**Protein content of Rtn1-immunoisolated endoplasmic reticulum membranes from Saccharomyces cerevisiae (rows 1–285 of 2283)**

Yeast cells expressing the ER membrane protein Rtn1 fused to a myc-HRV3C-3xFLAG tag were grown in synthetic complete glucose medium. Crude membranes collected at 100,000 g were broken into small vesicles, and vesicles carrying the tagged reticulon were captured by affinity isolation. Rtn1 is a reticulon that shapes tubular ER, so the preparation is an enriched ER membrane fraction, not whole cells.

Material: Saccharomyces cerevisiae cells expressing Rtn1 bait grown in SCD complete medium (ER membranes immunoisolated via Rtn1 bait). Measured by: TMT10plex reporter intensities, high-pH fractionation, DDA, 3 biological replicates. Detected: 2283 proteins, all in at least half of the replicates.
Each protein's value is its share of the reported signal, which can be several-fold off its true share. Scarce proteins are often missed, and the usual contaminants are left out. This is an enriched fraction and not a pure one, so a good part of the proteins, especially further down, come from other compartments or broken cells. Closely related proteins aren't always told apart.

Gene	Protein name	Abundance (%)	Usual location
IST2	Increased sodium tolerance protein 2	0.76	cell membrane
RPL19A	Large ribosomal subunit protein eL19A	0.73	cytoplasm
PHO88	SRP-independent targeting protein 3	0.73	endoplasmic reticulum and mitochondrion
RTN1	Reticulon-like protein 1	0.72	endoplasmic reticulum
RPL18A	Large ribosomal subunit protein eL18A	0.71	cytoplasm
TCB3	Tricalbin-3	0.67	cell membrane and endoplasmic reticulum
TCB1	Tricalbin-1	0.66	cell membrane and endoplasmic reticulum
SEY1	Protein SEY1	0.56	endoplasmic reticulum
YBT1	ATP-dependent bile acid permease	0.53	vacuole
FMP27	Protein FMP27, mitochondrial	0.52	cell membrane and endoplasmic reticulum
SPF1	Endoplasmic reticulum transmembrane helix translocase	0.5	endoplasmic reticulum
RPS18A	Small ribosomal subunit protein uS13A	0.5	cytoplasm
TCB2	Tricalbin-2	0.47	cell membrane and endoplasmic reticulum
YET3	Endoplasmic reticulum transmembrane protein 3	0.46	endoplasmic reticulum
PMA1	Plasma membrane ATPase 1	0.46	cell membrane
GSF2	Glucose-signaling factor 2	0.43	endoplasmic reticulum
RPL3	Large ribosomal subunit protein uL3	0.42	cytoplasm
SCS2	Vesicle-associated membrane protein-associated protein SCS2	0.41	endoplasmic reticulum and nucleus
COY1	Protein CASP	0.41	Golgi
VTC3	Vacuolar transporter chaperone 3 complex subunit 3	0.41	vacuole and cytoplasm
CHO2	Phosphatidylethanolamine N-methyltransferase	0.41	endoplasmic reticulum
DPM1	Dolichol-phosphate mannosyltransferase	0.37	endoplasmic reticulum
VTC4	Vacuolar transporter chaperone complex subunit 4	0.36	vacuole and cytoplasm
GAS1	1,3-beta-glucanosyltransferase GAS1	0.36	cell membrane and secreted
STT3	Dolichyl-diphosphooligosaccharide--protein glycosyltransferase subunit STT3	0.35	endoplasmic reticulum
TYW1	S-adenosyl-L-methionine-dependent tRNA 4-demethylwyosine synthase	0.35	endoplasmic reticulum
GCN1	eIF-2-alpha kinase activator GCN1	0.34	cytoplasm
SEC62	Translocation protein SEC62	0.33	endoplasmic reticulum
SEC63	Protein translocation protein SEC63	0.33	endoplasmic reticulum and nucleus
URA2	Multifunctional protein URA2	0.33	cytoplasm
VPH1	V-type proton ATPase subunit a, vacuolar isoform	0.32	vacuole
ERG3	Delta(7)-sterol 5(6)-desaturase ERG3	0.32	endoplasmic reticulum
RAS2	Ras-like protein 2	0.31	cell membrane
RPS4A	Small ribosomal subunit protein eS4A	0.31	cytoplasm
ACC1	Acetyl-CoA carboxylase	0.3	cytoplasm and endoplasmic reticulum
PMT2	Dolichyl-phosphate-mannose--protein mannosyltransferase 2	0.3	endoplasmic reticulum
VTC2	Vacuolar transporter chaperone complex subunit 2	0.3	vacuole and cytoplasm
YOP1	Protein YOP1	0.29	endoplasmic reticulum and Golgi
KAR2	Endoplasmic reticulum chaperone BiP	0.29	endoplasmic reticulum
POM152	Nucleoporin POM152	0.29	nucleus and nuclear pore complex
TOM70	Mitochondrial import receptor subunit TOM70	0.28	mitochondrion
SLC1	1-acyl-sn-glycerol-3-phosphate acyltransferase	0.28	lipid droplet
PEX30	Peroxisomal membrane protein PEX30	0.27	peroxisome
DNF1	Phospholipid-transporting ATPase DNF1	0.27	cell membrane and endosome membrane
RPL10	Large ribosomal subunit protein uL16	0.27	cytoplasm
SSH1	Sec sixty-one protein homolog	0.27	endoplasmic reticulum
ERG1	Squalene epoxidase ERG1	0.27	microsome membrane and endoplasmic reticulum
YCF1	Metal resistance protein YCF1	0.26	vacuole
RPS8A	Small ribosomal subunit protein eS8A	0.26	cytoplasm
PEP1	Vacuolar protein sorting/targeting protein VPS10	0.26	Golgi and prevacuolar compartment membrane
SHE10	Outer spore wall assembly protein SHE10	0.25	mitochondrion
MDN1	Midasin	0.25	nucleus and nucleolus
MNN1	Alpha-1,3-mannosyltransferase MNN1	0.25	Golgi
RPS3	Small ribosomal subunit protein uS3	0.25	cytoplasm
NTE1	Lysophospholipase NTE1	0.25	endoplasmic reticulum and lipid droplet
RTN2	Reticulon-like protein 2	0.25	endoplasmic reticulum
MNN2	Alpha-1,2-mannosyltransferase MNN2	0.25	Golgi
SEC66	Translocation protein SEC66	0.25	endoplasmic reticulum
YET1	Endoplasmic reticulum transmembrane protein 1	0.24	endoplasmic reticulum
DNF2	Phospholipid-transporting ATPase DNF2	0.24	cell membrane
PMR1	Calcium-transporting ATPase 1	0.24	Golgi
RPS6A	Small ribosomal subunit protein eS6A	0.24	cytoplasm and nucleus
YEF3	Elongation factor 3A	0.24	cytoplasm and cytosol
FLC2	Flavin carrier protein 2	0.23	endoplasmic reticulum
OSM1	Fumarate reductase 2	0.23	mitochondrion
SEC4	Ras-related protein SEC4	0.23	cytoplasmic vesicle and secretory vesicle membrane
NEO1	Phospholipid-transporting ATPase NEO1	0.22	endosome membrane and Golgi
OLE1	Acyl-CoA desaturase 1	0.22	endoplasmic reticulum
CBR1	NADH-cytochrome b5 reductase 1	0.22	mitochondrion
YSP2	Membrane-anchored lipid-binding protein YSP2	0.22	mitochondrion and endoplasmic reticulum
CHC1	Clathrin heavy chain	0.22	cytoplasmic vesicle membrane and membrane
EMP47	Protein EMP47	0.22	Golgi and endoplasmic reticulum
LCB1	Serine palmitoyltransferase 1	0.22	cytoplasm and endoplasmic reticulum
RPS31	Ubiquitin-ribosomal protein eS31 fusion protein	0.22	cytoplasm and nucleus
FKS1	1,3-beta-glucan synthase component FKS1	0.22	mitochondrion and cell membrane
DPL1	Sphingosine-1-phosphate lyase	0.21	endoplasmic reticulum
SSM4	ERAD-associated E3 ubiquitin-protein ligase DOA10	0.21	endoplasmic reticulum and nucleus
SNQ2	Protein SNQ2	0.21	membrane
TEF1	Elongation factor 1-alpha	0.21	cytoplasm and cytoskeleton
NVJ2	Nucleus-vacuole junction protein 2	0.21	endoplasmic reticulum and nucleus
EMC1	ER membrane protein complex subunit 1	0.21	endoplasmic reticulum
IRC22	Increased recombination centers protein 22	0.21	endoplasmic reticulum
FAS2	Fatty acid synthase subunit alpha	0.21	
SEC72	Translocation protein SEC72	0.21	cytoplasm
KRE2	Glycolipid 2-alpha-mannosyltransferase	0.2	Golgi
PDR5	Pleiotropic ABC efflux transporter of multiple drugs	0.2	cell membrane
TED1	Protein TED1	0.2	endoplasmic reticulum
YMR209C	Uncharacterized protein YMR209C	0.2	membrane
YHM2	Citrate/oxoglutarate carrier protein	0.2	mitochondrion
RPL16B	Large ribosomal subunit protein uL13B	0.2	cytoplasm
MNN11	Probable alpha-1,6-mannosyltransferase MNN11	0.2	Golgi
GNP1	High-affinity glutamine permease	0.2	mitochondrion
DNF3	Probable phospholipid-transporting ATPase DNF3	0.19	Golgi and endosome membrane
RPG1	Eukaryotic translation initiation factor 3 subunit A	0.19	cytoplasm
YPT1	GTP-binding protein YPT1	0.19	endoplasmic reticulum and Golgi
NIP1	Eukaryotic translation initiation factor 3 subunit C	0.19	cytoplasm
ERO1	Endoplasmic oxidoreductin-1	0.19	endoplasmic reticulum
NEW1	[NU+] prion formation protein 1	0.18	cytoplasm and nucleus
LCB2	Serine palmitoyltransferase 2	0.18	cytoplasm and endoplasmic reticulum
ERG6	Sterol 24-C-methyltransferase ERG6	0.18	microsome and mitochondrion
YNR021W	UPF0674 endoplasmic reticulum membrane protein YNR021W	0.18	endoplasmic reticulum
HLJ1	Protein HLJ1	0.18	
ATG27	Autophagy-related protein 27	0.18	cytoplasmic vesicle membrane and Golgi
RPL15A	Large ribosomal subunit protein eL15A	0.18	cytoplasm
WBP1	Dolichyl-diphosphooligosaccharide--protein glycosyltransferase subunit WBP1	0.18	endoplasmic reticulum
CPT1	Cholinephosphotransferase 1	0.17	microsome membrane and endoplasmic reticulum
FAS1	Fatty acid synthase subunit beta	0.17	
SEC61	Protein transport protein SEC61	0.17	endoplasmic reticulum
MDM38	Mitochondrial distribution and morphology protein 38	0.17	mitochondrion
GPT2	Glycerol-3-phosphate O-acyltransferase 2	0.17	lipid droplet and endoplasmic reticulum
KTR4	Probable mannosyltransferase KTR4	0.17	membrane
ERG4	Delta(24(24(1)))-sterol reductase ERG4	0.17	endoplasmic reticulum
ERV41	ER-derived vesicles protein ERV41	0.17	endoplasmic reticulum and Golgi
DFM1	DER1-like family member protein 1	0.17	endoplasmic reticulum
USE1	Protein transport protein USE1	0.16	endoplasmic reticulum
MNN5	Alpha-1,2-mannosyltransferase MNN5	0.16	Golgi
PBR1	Uncharacterized oxidoreductase YNL181W	0.16	endoplasmic reticulum
ALG5	Dolichyl-phosphate beta-glucosyltransferase	0.16	endoplasmic reticulum
YOR1	Oligomycin resistance ATP-dependent permease YOR1	0.16	cell membrane
DRS2	Phospholipid-transporting ATPase DRS2	0.16	Golgi and endosome membrane
PKR1	V-type ATPase assembly factor PKR1	0.16	endoplasmic reticulum
NNF2	Protein NNF2	0.16	endoplasmic reticulum
PEX14	Peroxisomal membrane protein PEX14	0.16	peroxisome
YGL140C	Uncharacterized membrane protein YGL140C	0.16	membrane
VAN1	Mannan polymerase I complex VAN1 subunit	0.16	endoplasmic reticulum and Golgi
PMT1	Dolichyl-phosphate-mannose--protein mannosyltransferase 1	0.16	endoplasmic reticulum
YTA12	Mitochondrial inner membrane m-AAA protease component YTA12	0.16	mitochondrion
ERV29	ER-derived vesicles protein ERV29	0.15	endoplasmic reticulum
MNN9	Mannan polymerase complexes subunit MNN9	0.15	endoplasmic reticulum and Golgi
RPS17A	Small ribosomal subunit protein eS17A	0.15	cytoplasm
CDC39	General negative regulator of transcription subunit 1	0.15	cytoplasm and nucleus
BIG1	Protein BIG1	0.15	endoplasmic reticulum
PBN1	Protein PBN1	0.15	endoplasmic reticulum
KTR1	Alpha-1,2 mannosyltransferase KTR1	0.15	Golgi
PFF1	Vacuolar membrane protease	0.15	vacuole
BPT1	Bile pigment transporter 1	0.15	vacuole
SBH2	Protein transport protein SBH2	0.15	endoplasmic reticulum
GPA1	Guanine nucleotide-binding protein alpha-1 subunit	0.14	cell membrane and endosome membrane
DIC1	Mitochondrial dicarboxylate transporter	0.14	mitochondrion
RSN1	Uncharacterized protein RSN1	0.14	membrane
EMC2	ER membrane protein complex subunit 2	0.14	endoplasmic reticulum
RPS5	Small ribosomal subunit protein uS7	0.14	cytoplasm
ERG26	Sterol-4-alpha-carboxylate 3-dehydrogenase ERG26, decarboxylating	0.14	endoplasmic reticulum
NUM1	Nuclear migration protein NUM1	0.14	bud tip
ERV46	ER-derived vesicles protein ERV46	0.14	endoplasmic reticulum and Golgi
TIP20	Protein transport protein TIP20	0.14	endoplasmic reticulum
SPA2	Protein SPA2	0.14	cell tip
PET9	ADP,ATP carrier protein 2	0.14	mitochondrion
TOM71	Protein TOM71	0.14	mitochondrion
SCS7	Ceramide very long chain fatty acid hydroxylase SCS7	0.14	endoplasmic reticulum
ALG11	GDP-Man:Man(3)GlcNAc(2)-PP-Dol alpha-1,2-mannosyltransferase	0.14	endoplasmic reticulum
POR1	Non-selective voltage-gated ion channel 1	0.13	mitochondrion
TSC10	3-ketodihydrosphingosine reductase TSC10	0.13	endoplasmic reticulum
CCT8	T-complex protein 1 subunit theta	0.13	cytoplasm
SUR2	Sphingolipid C4-hydroxylase SUR2	0.13	endoplasmic reticulum
EFT1	Elongation factor 2	0.13	cytoplasm
YCP4	Flavoprotein-like protein YCP4	0.13	cytoplasm and membrane raft
SIP3	Membrane-anchored lipid-binding protein SIP3	0.13	endoplasmic reticulum
CDS1	Phosphatidate cytidylyltransferase	0.13	endoplasmic reticulum and cytoplasmic vesicle
VMA3	V-type proton ATPase subunit c	0.13	vacuole
PMC1	Calcium-transporting ATPase 2	0.13	vacuole
EMP24	Endosomal protein P24B	0.13	endoplasmic reticulum and Golgi
ADP1	Probable ATP-dependent permease	0.13	endoplasmic reticulum
ANP1	Mannan polymerase II complex ANP1 subunit	0.13	endoplasmic reticulum and Golgi
SAC1	Phosphatidylinositol-3-phosphatase SAC1	0.13	endoplasmic reticulum and Golgi
PMT3	Dolichyl-phosphate-mannose--protein mannosyltransferase 3	0.12	endoplasmic reticulum
LYP1	Lysine-specific permease	0.12	membrane
SCT1	Glycerol-3-phosphate O-acyltransferase 1	0.12	endoplasmic reticulum
ALG9	Alpha-1,2-mannosyltransferase ALG9	0.12	endoplasmic reticulum
FAR10	Factor arrest protein 10	0.12	membrane
MYO2	Myosin-2	0.12	bud neck and bud tip
PDR12	ATP-dependent permease PDR12	0.12	cell membrane
RPO21	DNA-directed RNA polymerase II subunit RPB1	0.12	nucleus
LIP1	Ceramide synthase subunit LIP1	0.12	endoplasmic reticulum
CHS3	Chitin synthase 3	0.12	cell membrane and bud neck
VTI1	t-SNARE VTI1	0.12	prevacuolar compartment membrane and Golgi
NDE1	External NADH-ubiquinone oxidoreductase 1, mitochondrial	0.12	mitochondrion
YKT6	Synaptobrevin homolog YKT6	0.12	cell membrane
PTH2	Peptidyl-tRNA hydrolase 2	0.12	cytoplasm
SEC7	ADP-ribosylation factor guanine nucleotide-exchange factor SEC7	0.12	cytoplasm and Golgi
MGA2	Protein MGA2	0.12	membrane
KTR6	Mannosyltransferase KTR6	0.12	membrane
CCC1	Protein CCC1	0.11	Golgi and vacuole
AVT1	Vacuolar amino acid transporter 1	0.11	vacuole
UBP1	Ubiquitin carboxyl-terminal hydrolase 1	0.11	
BAP2	Leu/Val/Ile amino-acid permease	0.11	cell membrane
DCR2	Phosphatase DCR2	0.11	cytoplasm
LAG1	Ceramide synthase LAG1	0.11	endoplasmic reticulum
CWH43	Protein CWH43	0.11	cell membrane and endoplasmic reticulum
VAC8	Vacuolar protein 8	0.11	vacuole
YCK2	Casein kinase I homolog 2	0.11	cell membrane
PFK1	ATP-dependent 6-phosphofructokinase subunit alpha	0.11	cytoplasm and mitochondrion
YLR413W	Cell membrane protein YLR413W	0.11	cell membrane
RPS11A	Small ribosomal subunit protein uS17A	0.11	cytoplasm
EXP1	ER export of PMA1 protein 1	0.11	endoplasmic reticulum and cytoplasmic vesicle
CHS1	Chitin synthase 1	0.11	cell membrane
AYR1	NADPH-dependent 1-acyldihydroxyacetone phosphate reductase	0.11	lipid droplet and mitochondrion
STV1	V-type proton ATPase subunit a, Golgi isoform	0.11	endosome membrane and Golgi
DPP1	Diacylglycerol pyrophosphate phosphatase 1	0.11	vacuole
YPK9	Vacuolar cation-transporting ATPase YPK9	0.11	vacuole
RPL2A	Large ribosomal subunit protein uL2A	0.11	cytoplasm
EPS1	ER-retained PMA1-suppressing protein 1	0.11	endoplasmic reticulum
RNQ1	[PIN+] prion protein RNQ1	0.11	cytoplasm and nucleus
KEX1	Pheromone-processing carboxypeptidase KEX1	0.11	Golgi
NSG2	Protein NSG2	0.11	endoplasmic reticulum
FUN12	Eukaryotic translation initiation factor 5B	0.11	cytoplasm
OLA1	Obg-like ATPase 1	0.11	cytoplasm
PEX29	Peroxisomal membrane protein PEX29	0.11	peroxisome
GDA1	Guanosine-diphosphatase	0.11	Golgi
FSF1	Sideroflexin FSF1	0.11	mitochondrion
ALG2	Alpha-1,3/1,6-mannosyltransferase ALG2	0.11	endoplasmic reticulum
MYO1	Myosin-1	0.11	
ERG27	3-keto-steroid reductase ERG27	0.11	endoplasmic reticulum and lipid droplet
FAT1	Very long-chain fatty acid transport protein	0.1	lipid droplet and cell membrane
TPO3	Polyamine transporter 3	0.1	cell membrane
SEC12	Guanine nucleotide-exchange factor SEC12	0.1	endoplasmic reticulum and Golgi
VPS1	Vacuolar protein sorting-associated protein 1	0.1	cytoplasm and cytoskeleton
PEX13	Peroxisomal membrane protein PEX13	0.1	peroxisome
SEC20	Protein transport protein SEC20	0.1	endoplasmic reticulum
NOP1	rRNA 2'-O-methyltransferase fibrillarin	0.1	nucleus and nucleolus
SYG1	Protein SYG1	0.1	cell membrane
ERJ5	ER-localized J domain-containing protein 5	0.1	endoplasmic reticulum
TCP1	T-complex protein 1 subunit alpha	0.1	cytoplasm
UBX2	UBX domain-containing protein 2	0.1	endoplasmic reticulum
LAM5	Membrane-anchored lipid-binding protein LAM5	0.1	endoplasmic reticulum
NOP56	Nucleolar protein 56	0.1	nucleus and nucleolus
LCB3	Dihydrosphingosine 1-phosphate phosphatase LCB3	0.1	endoplasmic reticulum
USO1	Intracellular protein transport protein USO1	0.099	cytoplasm and cytoskeleton
ARE1	Sterol O-acyltransferase 1	0.099	endoplasmic reticulum
LAM6	Membrane-anchored lipid-binding protein LAM6	0.099	endoplasmic reticulum
INP54	Phosphatidylinositol 4,5-bisphosphate 5-phosphatase INP54	0.099	endoplasmic reticulum
LNP1	Endoplasmic reticulum junction formation protein lunapark	0.099	endoplasmic reticulum
LAM1	Membrane-anchored lipid-binding protein LAM1	0.099	mitochondrion and endoplasmic reticulum
HHT1	Histone H3	0.099	nucleus and chromosome
VHC1	Vacuolar cation-chloride cotransporter 1	0.099	vacuole
BOS1	Protein transport protein BOS1	0.099	Golgi and endoplasmic reticulum
TOM40	Mitochondrial import receptor subunit TOM40	0.098	mitochondrion
YCK3	Casein kinase I homolog 3	0.097	cell membrane and nucleus
CTR1	Copper transport protein CTR1	0.097	cell membrane
TAL1	Transaldolase	0.097	
RRP5	rRNA biogenesis protein RRP5	0.096	nucleus and nucleolus
BNI1	Protein BNI1	0.096	cell membrane and cell projection
ERG11	Lanosterol 14-alpha demethylase CYP51	0.096	endoplasmic reticulum
CYB5	Cytochrome b5	0.096	endoplasmic reticulum and microsome membrane
MAM3	Protein MAM3	0.096	vacuole
ALO1	D-arabinono-1,4-lactone oxidase	0.095	mitochondrion
SUP35	Eukaryotic peptide chain release factor GTP-binding subunit	0.095	cytoplasm
PMT6	Dolichyl-phosphate-mannose--protein mannosyltransferase 6	0.094	endoplasmic reticulum
GPI13	GPI ethanolamine phosphate transferase 3	0.094	endoplasmic reticulum
LYS12	Homoisocitrate dehydrogenase, mitochondrial	0.094	mitochondrion
CCT3	T-complex protein 1 subunit gamma	0.094	cytoplasm
ERV25	Endoplasmic reticulum vesicle protein 25	0.094	endoplasmic reticulum and Golgi
YPT31	GTP-binding protein YPT31/YPT8	0.094	Golgi
PRT1	Eukaryotic translation initiation factor 3 subunit B	0.094	cytoplasm
RPS13	Small ribosomal subunit protein uS15	0.093	cytoplasm
ATP4	ATP synthase subunit 4, mitochondrial	0.093	mitochondrion
YHR045W	Putative uncharacterized protein YHR045W	0.092	membrane
NBR9	Endonuclease NBR9	0.092	cytoplasm
PHB2	Prohibitin-2	0.092	mitochondrion
TLG2	t-SNARE affecting a late Golgi compartment protein 2	0.092	Golgi and endosome membrane
AKR1	Palmitoyltransferase AKR1	0.092	early endosome membrane and Golgi
SEC3	Exocyst complex component SEC3	0.092	
CPR8	Peptidyl-prolyl cis-trans isomerase CYP8	0.091	
CHS2	Chitin synthase 2	0.091	membrane
HSP104	Heat shock protein 104	0.091	cytoplasm and nucleus
ALG12	Dol-P-Man:Man(7)GlcNAc(2)-PP-Dol alpha-1,6-mannosyltransferase	0.091	endoplasmic reticulum
BAP3	Valine amino-acid permease	0.091	membrane
ERG5	C-22 sterol desaturase ERG5	0.091	endoplasmic reticulum
CLU1	Clustered mitochondria protein 1	0.09	cytoplasm
GAS5	1,3-beta-glucanosyltransferase GAS5	0.09	secreted and cell wall
SWP1	Dolichyl-diphosphooligosaccharide--protein glycosyltransferase subunit SWP1	0.089	endoplasmic reticulum
DIP5	Dicarboxylic amino acid permease	0.088	membrane
GET1	Golgi to ER traffic protein 1	0.088	endoplasmic reticulum and Golgi
FAA4	Long-chain-fatty-acid--CoA ligase 4	0.087	lipid droplet
EMP70	Transmembrane 9 superfamily member 1	0.087	endosome membrane and vacuole
ATO3	Ammonia transport outward protein 3	0.087	cell membrane
MSC7	Putative aldehyde dehydrogenase-like protein YHR039C	0.087	endoplasmic reticulum
MNN4	Mannosyltransferase regulator 4	0.086	Golgi
SEC16	COPII coat assembly protein SEC16	0.086	endoplasmic reticulum
EMC4	ER membrane protein complex subunit 4	0.086	endoplasmic reticulum
PEX25	Peroxisomal membrane protein PEX25	0.085	peroxisome
YLR001C	FAS1 domain-containing protein YLR001C	0.085	vacuole
GUP1	Membrane-bound O-acyltransferase GUP1	0.084	cell membrane and endoplasmic reticulum
ENB1	Siderophore iron transporter ENB1	0.084	endosome membrane
MON2	Protein MON2	0.084	Golgi

Many of the most abundant proteins are ER membrane residents, including the translocon components SSH1, SEC62 and SEC63, the oligosaccharyltransferase subunit STT3, DPM1, SEY1 and the bait RTN1 itself. The ER–plasma membrane tethers IST2, the tricalbins and SCS2 rank high, which fits capture of cortical ER. Ribosomal proteins from membrane-bound ribosomes are also prominent, and some plasma membrane (PMA1, GAS1) and vacuolar (VTC subunits, VPH1) proteins co-purify, likely through membrane contact sites or carry-over.